== Peroxiredoxin-6 (prdx6), Danio rerio ==

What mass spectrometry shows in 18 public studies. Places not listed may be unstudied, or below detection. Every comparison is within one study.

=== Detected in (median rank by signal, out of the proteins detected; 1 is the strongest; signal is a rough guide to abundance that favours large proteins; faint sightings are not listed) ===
PAC2 cells | no. 54 of 6400 (1 study)
liver | no. 210 of 3000 (2 studies, 140 to 280)
eye | no. 180 of 1700 (2 studies, 150 to 200)
ventricle | no. 350 of 5000 (1 study)
atrium | no. 370 of 5300 (1 study)
testis | no. 210 of 1100 (1 study)
embryo | no. 280 of 1500 (3 studies, 180 to 350)
sperm | no. 500 of 4700 (1 study)
larval trunk | no. 610 of 5700 (1 study)
tectum and habenula | no. 290 of 720 (1 study)
heart ventricle | no. 270 of 440 (1 study)
endothelial cells | no. 640 of 2000 (1 study)
medulla oblongata | no. 350 of 580 (1 study)
heart | no. 560 of 1200 (1 study)
telencephalon | no. 440 of 700 (1 study)
heart atrium | no. 500 of 830 (1 study)
gastrointestinal tract | no. 810 of 1700 (1 study)

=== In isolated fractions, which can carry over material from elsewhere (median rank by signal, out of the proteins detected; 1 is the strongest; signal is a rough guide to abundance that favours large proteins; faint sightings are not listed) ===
lens, cortex | no. 120 of 1600 (1 study)
lens, nucleus | no. 200 of 1500 (1 study)
retina photoreceptors, outer segments | no. 200 of 1000 (1 study)